**Chloroquine resistance marker protein (PF3D7_1470800) in Plasmodium falciparum**

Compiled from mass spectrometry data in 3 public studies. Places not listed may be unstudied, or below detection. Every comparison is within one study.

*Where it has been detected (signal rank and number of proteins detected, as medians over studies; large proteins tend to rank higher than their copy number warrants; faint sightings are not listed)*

  cultured cells [no. 2100 of 3500 (1 study)]
  gametocytes [no. 2700 of 4300 (1 study)]
  asexual blood stage (Plasmodium falciparum with Homo sapiens) [no. 4100 of 5900 (1 study)]